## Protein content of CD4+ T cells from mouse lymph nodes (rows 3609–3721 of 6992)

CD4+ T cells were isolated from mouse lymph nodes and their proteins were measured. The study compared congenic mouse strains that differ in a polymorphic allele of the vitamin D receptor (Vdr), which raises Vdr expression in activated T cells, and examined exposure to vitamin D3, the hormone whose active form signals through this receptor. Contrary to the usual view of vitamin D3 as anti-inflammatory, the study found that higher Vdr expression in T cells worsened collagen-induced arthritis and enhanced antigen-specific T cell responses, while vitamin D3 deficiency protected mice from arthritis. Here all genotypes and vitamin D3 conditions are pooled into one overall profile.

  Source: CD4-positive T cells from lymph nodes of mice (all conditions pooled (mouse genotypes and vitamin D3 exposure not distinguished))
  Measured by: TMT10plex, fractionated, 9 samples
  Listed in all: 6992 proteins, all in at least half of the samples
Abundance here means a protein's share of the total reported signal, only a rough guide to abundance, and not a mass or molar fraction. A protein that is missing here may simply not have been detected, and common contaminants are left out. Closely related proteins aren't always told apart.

{"rank": 3609, "symbol": "Bpnt2", "protein id": "Q80V26", "protein name": "Golgi-resident adenosine 3',5'-bisphosphate 3'-phosphatase", "share (ppm)": 53}
{"rank": 3610, "symbol": "Qtrt2", "protein id": "B8ZXI1", "protein name": "Queuine tRNA-ribosyltransferase accessory subunit 2", "share (ppm)": 53}
{"rank": 3611, "symbol": "Znf512b", "protein id": "Q6PHP4", "protein name": "", "share (ppm)": 53}
{"rank": 3612, "symbol": "Galns", "protein id": "Q571E4", "protein name": "N-acetylgalactosamine-6-sulfatase", "share (ppm)": 53}
{"rank": 3613, "symbol": "Dpm1", "protein id": "O70152", "protein name": "Dolichol-phosphate mannosyltransferase subunit 1", "share (ppm)": 53}
{"rank": 3614, "symbol": "Nufip1", "protein id": "Q9QXX8", "protein name": "FMR1-interacting protein NUFIP1", "share (ppm)": 53}
{"rank": 3615, "symbol": "Ahsa2", "protein id": "Q8N9S3", "protein name": "Activator of 90 kDa heat shock protein ATPase homolog 2", "share (ppm)": 53}
{"rank": 3616, "symbol": "Izumo1r", "protein id": "Q9EQF4", "protein name": "Sperm-egg fusion protein Juno", "share (ppm)": 53}
{"rank": 3617, "symbol": "Impa2", "protein id": "Q91UZ5", "protein name": "Inositol monophosphatase 2", "share (ppm)": 53}
{"rank": 3618, "symbol": "Gnpat", "protein id": "P98192", "protein name": "Dihydroxyacetone phosphate acyltransferase", "share (ppm)": 53}
{"rank": 3619, "symbol": "Cyb5a", "protein id": "P56395", "protein name": "Cytochrome b5", "share (ppm)": 53}
{"rank": 3620, "symbol": "Alg2", "protein id": "Q9DBE8", "protein name": "Alpha-1,3/1,6-mannosyltransferase ALG2", "share (ppm)": 53}
{"rank": 3621, "symbol": "Cd274", "protein id": "Q9EP73", "protein name": "Programmed cell death 1 ligand 1", "share (ppm)": 53}
{"rank": 3622, "symbol": "Taf5", "protein id": "Q8C092", "protein name": "Transcription initiation factor TFIID subunit 5", "share (ppm)": 53}
{"rank": 3623, "symbol": "Dennd4c", "protein id": "A6H8H2", "protein name": "DENN domain-containing protein 4C", "share (ppm)": 53}
{"rank": 3624, "symbol": "Rasa4", "protein id": "Q6PFQ7", "protein name": "Ras GTPase-activating protein 4", "share (ppm)": 53}
{"rank": 3625, "symbol": "Casp2", "protein id": "P29594", "protein name": "Caspase-2", "share (ppm)": 53}
{"rank": 3626, "symbol": "Wdr37", "protein id": "Q8CBE3", "protein name": "WD repeat-containing protein 37", "share (ppm)": 53}
{"rank": 3627, "symbol": "Cltb", "protein id": "Q6IRU5", "protein name": "Clathrin light chain B", "share (ppm)": 53}
{"rank": 3628, "symbol": "Abitram", "protein id": "Q80ZQ9", "protein name": "Protein Abitram", "share (ppm)": 53}
{"rank": 3629, "symbol": "Otud7b", "protein id": "B2RUR8", "protein name": "OTU domain-containing protein 7B", "share (ppm)": 53}
{"rank": 3630, "symbol": "Dvl2", "protein id": "Q60838", "protein name": "Segment polarity protein dishevelled homolog DVL-2", "share (ppm)": 53}
{"rank": 3631, "symbol": "Flot1", "protein id": "O08917", "protein name": "Flotillin-1", "share (ppm)": 53}
{"rank": 3632, "symbol": "Spdl1", "protein id": "Q923A2", "protein name": "Protein Spindly", "share (ppm)": 53}
{"rank": 3633, "symbol": "Bag2", "protein id": "Q91YN9", "protein name": "BAG family molecular chaperone regulator 2", "share (ppm)": 53}
{"rank": 3634, "symbol": "Lamp2", "protein id": "P17047", "protein name": "Lysosome-associated membrane glycoprotein 2", "share (ppm)": 53}
{"rank": 3635, "symbol": "Rpl22l1", "protein id": "Q9D7S7", "protein name": "Ribosomal protein eL22-like 1", "share (ppm)": 53}
{"rank": 3636, "symbol": "Sap130", "protein id": "Q8BIH0", "protein name": "Histone deacetylase complex subunit SAP130", "share (ppm)": 53}
{"rank": 3637, "symbol": "Lclat1", "protein id": "Q3UN02", "protein name": "Lysocardiolipin acyltransferase 1", "share (ppm)": 53}
{"rank": 3638, "symbol": "Slamf7", "protein id": "Q8BHK6", "protein name": "SLAM family member 7", "share (ppm)": 53}
{"rank": 3639, "symbol": "Atp1b1", "protein id": "P14094", "protein name": "Sodium/potassium-transporting ATPase subunit beta-1", "share (ppm)": 53}
{"rank": 3640, "symbol": "Sqstm1", "protein id": "Q64337", "protein name": "Sequestosome-1", "share (ppm)": 53}
{"rank": 3641, "symbol": "Raf1", "protein id": "Q99N57", "protein name": "RAF proto-oncogene serine/threonine-protein kinase", "share (ppm)": 52}
{"rank": 3642, "symbol": "Haus5", "protein id": "Q9D786", "protein name": "HAUS augmin-like complex subunit 5", "share (ppm)": 52}
{"rank": 3643, "symbol": "Pxk", "protein id": "Q8BX57", "protein name": "PX domain-containing protein kinase-like protein", "share (ppm)": 52}
{"rank": 3644, "symbol": "Sil1", "protein id": "Q9EPK6", "protein name": "Nucleotide exchange factor SIL1", "share (ppm)": 52}
{"rank": 3645, "symbol": "Uckl1", "protein id": "Q91YL3", "protein name": "Uridine-cytidine kinase-like 1", "share (ppm)": 52}
{"rank": 3646, "symbol": "Ubqln2", "protein id": "Q9QZM0", "protein name": "Ubiquilin-2", "share (ppm)": 52}
{"rank": 3647, "symbol": "Snx12", "protein id": "O70493", "protein name": "Sorting nexin-12", "share (ppm)": 52}
{"rank": 3648, "symbol": "Ttpal", "protein id": "Q9D3D0", "protein name": "Alpha-tocopherol transfer protein-like", "share (ppm)": 52}
{"rank": 3649, "symbol": "Mob4", "protein id": "Q6PEB6", "protein name": "MOB-like protein phocein", "share (ppm)": 52}
{"rank": 3650, "symbol": "Rpap1", "protein id": "Q80TE0", "protein name": "RNA polymerase II-associated protein 1", "share (ppm)": 52}
{"rank": 3651, "symbol": "Hdac6", "protein id": "Q9Z2V5", "protein name": "Protein deacetylase HDAC6", "share (ppm)": 52}
{"rank": 3652, "symbol": "Syf2", "protein id": "Q9D198", "protein name": "Pre-mRNA-splicing factor SYF2", "share (ppm)": 52}
{"rank": 3653, "symbol": "Ttk", "protein id": "P35761", "protein name": "Dual specificity protein kinase TTK", "share (ppm)": 52}
{"rank": 3654, "symbol": "Pole2", "protein id": "O54956", "protein name": "DNA polymerase epsilon subunit 2", "share (ppm)": 52}
{"rank": 3655, "symbol": "Ppp2r5e", "protein id": "Q61151", "protein name": "Serine/threonine-protein phosphatase 2A 56 kDa regulatory subunit epsilon isoform", "share (ppm)": 52}
{"rank": 3656, "symbol": "Stx7", "protein id": "O70439", "protein name": "Syntaxin-7", "share (ppm)": 52}
{"rank": 3657, "symbol": "Ptrhd1", "protein id": "D3Z4S3", "protein name": "Putative peptidyl-tRNA hydrolase PTRHD1", "share (ppm)": 52}
{"rank": 3658, "symbol": "Cdca3", "protein id": "Q99M54", "protein name": "Cell division cycle-associated protein 3", "share (ppm)": 52}
{"rank": 3659, "symbol": "Rad18", "protein id": "Q9QXK2", "protein name": "E3 ubiquitin-protein ligase RAD18", "share (ppm)": 52}
{"rank": 3660, "symbol": "Cdyl", "protein id": "Q9WTK2", "protein name": "Chromodomain Y-like protein", "share (ppm)": 52}
{"rank": 3661, "symbol": "Csnk1d", "protein id": "Q9DC28", "protein name": "Casein kinase I isoform delta", "share (ppm)": 52}
{"rank": 3662, "symbol": "Mier1", "protein id": "Q5UAK0", "protein name": "Mesoderm induction early response protein 1", "share (ppm)": 52}
{"rank": 3663, "symbol": "Ccdc88c", "protein id": "Q6VGS5", "protein name": "Protein Daple", "share (ppm)": 52}
{"rank": 3664, "symbol": "Zwilch", "protein id": "Q8R060", "protein name": "Protein zwilch homolog", "share (ppm)": 52}
{"rank": 3665, "symbol": "Erlin1", "protein id": "Q91X78", "protein name": "Erlin-1", "share (ppm)": 52}
{"rank": 3666, "symbol": "Fsaf1", "protein id": "Q8CIL4", "protein name": "40S small subunit processome assembly factor 1", "share (ppm)": 52}
{"rank": 3667, "symbol": "Tlk1", "protein id": "Q8C0V0", "protein name": "Serine/threonine-protein kinase tousled-like 1", "share (ppm)": 52}
{"rank": 3668, "symbol": "Commd1", "protein id": "Q8K4M5", "protein name": "COMM domain-containing protein 1", "share (ppm)": 52}
{"rank": 3669, "symbol": "Prdm2", "protein id": "A2A7B5", "protein name": "PR domain zinc finger protein 2", "share (ppm)": 52}
{"rank": 3670, "symbol": "Eya3", "protein id": "P97480", "protein name": "Protein phosphatase EYA3", "share (ppm)": 52}
{"rank": 3671, "symbol": "Dok1", "protein id": "P97465", "protein name": "Docking protein 1", "share (ppm)": 52}
{"rank": 3672, "symbol": "Trmt10a", "protein id": "Q8C1Z8", "protein name": "tRNA methyltransferase 10 homolog A", "share (ppm)": 52}
{"rank": 3673, "symbol": "Prr12", "protein id": "E9PYL2", "protein name": "Proline-rich protein 12", "share (ppm)": 52}
{"rank": 3674, "symbol": "Mapkapk3", "protein id": "Q3UMW7", "protein name": "MAP kinase-activated protein kinase 3", "share (ppm)": 52}
{"rank": 3675, "symbol": "Gid8", "protein id": "Q9D7M1", "protein name": "Glucose-induced degradation protein 8 homolog", "share (ppm)": 52}
{"rank": 3676, "symbol": "Mcat", "protein id": "Q8R3F5", "protein name": "Malonyl-CoA-acyl carrier protein transacylase, mitochondrial", "share (ppm)": 52}
{"rank": 3677, "symbol": "Pnpla6", "protein id": "Q3TRM4", "protein name": "Patatin-like phospholipase domain-containing protein 6", "share (ppm)": 52}
{"rank": 3678, "symbol": "Nit1", "protein id": "Q8VDK1", "protein name": "Deaminated glutathione amidase", "share (ppm)": 51}
{"rank": 3679, "symbol": "Acsl1", "protein id": "P41216", "protein name": "Long-chain-fatty-acid--CoA ligase 1", "share (ppm)": 51}
{"rank": 3680, "symbol": "Timm9", "protein id": "Q9WV98", "protein name": "Mitochondrial import inner membrane translocase subunit Tim9", "share (ppm)": 51}
{"rank": 3681, "symbol": "Chmp5", "protein id": "Q9D7S9", "protein name": "Charged multivesicular body protein 5", "share (ppm)": 51}
{"rank": 3682, "symbol": "Sell", "protein id": "P18337", "protein name": "L-selectin", "share (ppm)": 51}
{"rank": 3683, "symbol": "Ssu72", "protein id": "Q9CY97", "protein name": "RNA polymerase II subunit A C-terminal domain phosphatase SSU72", "share (ppm)": 51}
{"rank": 3684, "symbol": "Mipep", "protein id": "A6H611", "protein name": "Mitochondrial intermediate peptidase", "share (ppm)": 51}
{"rank": 3685, "symbol": "Sptlc2", "protein id": "P97363", "protein name": "Serine palmitoyltransferase 2", "share (ppm)": 51}
{"rank": 3686, "symbol": "Cyp20a1", "protein id": "Q8BKE6", "protein name": "Cytochrome P450 20A1", "share (ppm)": 51}
{"rank": 3687, "symbol": "Taf4", "protein id": "E9QAP7", "protein name": "TATA-box binding protein associated factor 4", "share (ppm)": 51}
{"rank": 3688, "symbol": "Suox", "protein id": "Q8R086", "protein name": "Sulfite oxidase, mitochondrial", "share (ppm)": 51}
{"rank": 3689, "symbol": "Colgalt1", "protein id": "Q8K297", "protein name": "Procollagen galactosyltransferase 1", "share (ppm)": 51}
{"rank": 3690, "symbol": "Shc1", "protein id": "P98083", "protein name": "SHC-transforming protein 1", "share (ppm)": 51}
{"rank": 3691, "symbol": "Uap1", "protein id": "Q91YN5", "protein name": "UDP-N-acetylhexosamine pyrophosphorylase", "share (ppm)": 51}
{"rank": 3692, "symbol": "Hsd17b8", "protein id": "P50171", "protein name": "(3R)-3-hydroxyacyl-CoA dehydrogenase", "share (ppm)": 51}
{"rank": 3693, "symbol": "Brd7", "protein id": "O88665", "protein name": "Bromodomain-containing protein 7", "share (ppm)": 51}
{"rank": 3694, "symbol": "Ifrd2", "protein id": "Q9D8U0", "protein name": "Interferon-related developmental regulator 2", "share (ppm)": 51}
{"rank": 3695, "symbol": "Skap1", "protein id": "Q3UUV5", "protein name": "Src kinase-associated phosphoprotein 1", "share (ppm)": 51}
{"rank": 3696, "symbol": "Ttc7a", "protein id": "Q8BGB2", "protein name": "Tetratricopeptide repeat protein 7A", "share (ppm)": 51}
{"rank": 3697, "symbol": "Traf2", "protein id": "P39429", "protein name": "TNF receptor-associated factor 2", "share (ppm)": 51}
{"rank": 3698, "symbol": "Fkbp2", "protein id": "P45878", "protein name": "Peptidyl-prolyl cis-trans isomerase FKBP2", "share (ppm)": 51}
{"rank": 3699, "symbol": "Gcc2", "protein id": "Q8CHG3", "protein name": "GRIP and coiled-coil domain-containing protein 2", "share (ppm)": 51}
{"rank": 3700, "symbol": "Commd9", "protein id": "Q8K2Q0", "protein name": "COMM domain-containing protein 9", "share (ppm)": 51}
{"rank": 3701, "symbol": "Armc6", "protein id": "Q8BNU0", "protein name": "Armadillo repeat-containing protein 6", "share (ppm)": 51}
{"rank": 3702, "symbol": "Top3b", "protein id": "Q9Z321", "protein name": "DNA topoisomerase 3-beta-1", "share (ppm)": 51}
{"rank": 3703, "symbol": "Cyb5r1", "protein id": "Q9DB73", "protein name": "NADH-cytochrome b5 reductase 1", "share (ppm)": 51}
{"rank": 3704, "symbol": "Hlcs", "protein id": "Q920N2", "protein name": "Biotin--protein ligase", "share (ppm)": 51}
{"rank": 3705, "symbol": "Wdfy4", "protein id": "E9Q2M9", "protein name": "WD repeat- and FYVE domain-containing protein 4", "share (ppm)": 51}
{"rank": 3706, "symbol": "Pnisr", "protein id": "A2AJT4", "protein name": "Arginine/serine-rich protein PNISR", "share (ppm)": 51}
{"rank": 3707, "symbol": "Dhrs7b", "protein id": "Q99J47", "protein name": "Dehydrogenase/reductase SDR family member 7B", "share (ppm)": 51}
{"rank": 3708, "symbol": "Gosr1", "protein id": "O88630", "protein name": "Golgi SNAP receptor complex member 1", "share (ppm)": 51}
{"rank": 3709, "symbol": "Man1b1", "protein id": "A2AJ15", "protein name": "Endoplasmic reticulum mannosyl-oligosaccharide 1,2-alpha-mannosidase", "share (ppm)": 51}
{"rank": 3710, "symbol": "Tent4b", "protein id": "Q68ED3", "protein name": "Terminal nucleotidyltransferase 4B", "share (ppm)": 51}
{"rank": 3711, "symbol": "Orc6", "protein id": "Q9WUJ8", "protein name": "Origin recognition complex subunit 6", "share (ppm)": 51}
{"rank": 3712, "symbol": "Psmb6", "protein id": "Q60692", "protein name": "Proteasome subunit beta type-6", "share (ppm)": 51}
{"rank": 3713, "symbol": "Rad54l2", "protein id": "Q99NG0", "protein name": "Helicase ARIP4", "share (ppm)": 51}
{"rank": 3714, "symbol": "Mob2", "protein id": "Q8VI63", "protein name": "MOB kinase activator 2", "share (ppm)": 51}
{"rank": 3715, "symbol": "Saal1", "protein id": "Q9D2C2", "protein name": "Protein SAAL1", "share (ppm)": 50}
{"rank": 3716, "symbol": "Znfx1", "protein id": "Q8R151", "protein name": "NFX1-type zinc finger-containing protein 1", "share (ppm)": 50}
{"rank": 3717, "symbol": "Maip1", "protein id": "Q8BHE8", "protein name": "m-AAA protease-interacting protein 1, mitochondrial", "share (ppm)": 50}
{"rank": 3718, "symbol": "Q8K039", "protein id": "Q8K039", "protein name": "Uncharacterized protein KIAA1143 homolog", "share (ppm)": 50}
{"rank": 3719, "symbol": "Fastkd2", "protein id": "Q922E6", "protein name": "FAST kinase domain-containing protein 2, mitochondrial", "share (ppm)": 50}
{"rank": 3720, "symbol": "Btf3l4", "protein id": "Q9CQH7", "protein name": "Transcription factor BTF3 homolog 4", "share (ppm)": 50}
{"rank": 3721, "symbol": "Mtpn", "protein id": "P62774", "protein name": "Myotrophin", "share (ppm)": 50}